# Fbxo30 (F-box only protein 30), Rattus norvegicus

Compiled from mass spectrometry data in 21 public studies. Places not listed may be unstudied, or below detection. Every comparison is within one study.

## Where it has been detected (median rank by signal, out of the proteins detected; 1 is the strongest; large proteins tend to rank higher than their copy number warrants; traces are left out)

* PC12 cells: rank 550 of 2900 (2 studies, 95 to 1000)
* spermatids: rank 1600 of 4200 (1 study)
* cultured neuronal cells: rank 2400 of 6300 (1 study)
* heart primordium: rank 2600 of 7200 (1 study)
* testis: rank 1700 of 2900 (3 studies, 1700 to 1900)
* INS-1E cells: rank 3700 of 10000 (1 study)
* kidney tubules: rank 2900 of 5900 (1 study)
* primitive heart tube: rank 3300 of 7100 (1 study)
* spermatocytes: rank 2700 of 4300 (1 study)
* right atrium: rank 3300 of 5700 (1 study)
* cardiomyocytes: rank 2800 of 4000 (1 study)
* left atrium: rank 3300 of 5600 (1 study)
* cortical neurons: rank 3100 of 4700 (1 study)
* heart: rank 3800 of 6400 (3 studies, 720 to 4400)
* glomerulus: rank 3800 of 6200 (1 study)
* right ventricle: rank 3600 of 5300 (1 study)
* neurointermediate lobe of pituitary: rank 4200 of 7400 (2 studies)
* left ventricle: rank 3700 of 5400 (1 study)
* NR8383 cells: rank 4000 of 6000 (1 study)

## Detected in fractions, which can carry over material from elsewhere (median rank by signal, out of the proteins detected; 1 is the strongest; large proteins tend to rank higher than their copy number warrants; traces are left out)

* INS-1E cells, cytoplasm: rank 1800 of 6800 (1 study)

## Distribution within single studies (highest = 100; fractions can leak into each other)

* testis 100, kidney 20, lung 19
* fractions of INS-1E cells: cytoplasm 100, whole 36, nucleus 4, membranes 3

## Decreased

* hearts of young Sprague-Dawley rats, males and females pooled | doxorubicin vs saline | 1.6-fold (n=6)

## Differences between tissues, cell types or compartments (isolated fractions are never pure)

* Rattus norvegicus INS-1E cells | cytoplasm vs total lysate | 2.1-fold higher (n=3)
* Rattus norvegicus INS-1E cells | membrane fraction vs total lysate | 17-fold lower (n=3)
* Rattus norvegicus INS-1E cells | nucleus vs total lysate | 8.7-fold lower (n=3)
* Rattus norvegicus | skeletal muscle vs heart | 2-fold higher (n=8, technical repeats)
* Rattus norvegicus | testis vs kidney | 5.2-fold higher (n=4)

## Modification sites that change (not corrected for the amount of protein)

* S158 phosphorylation (Q5XI67): differentiated rat L6 myotubes | aripiprazole vs untreated | quantified only in aripiprazole (n=4)
* S158 phosphorylation (Q5XI67): differentiated rat L6 myotubes | thapsigargin vs untreated | quantified only in thapsigargin (n=4)
* S379 phosphorylation (Q5XI67): differentiated rat L6 myotubes | aripiprazole vs untreated | 1.8-fold higher (n=4)
* S379 phosphorylation (Q5XI67): differentiated rat L6 myotubes | hyperosmotic stress vs untreated | 2-fold higher (n=3)
* S382 phosphorylation (Q5XI67): differentiated rat L6 myotubes | DNP vs untreated | 6-fold higher (n=4)
* S386 phosphorylation (Q5XI67): differentiated rat L6 myotubes | aripiprazole vs untreated | quantified only in aripiprazole (n=4)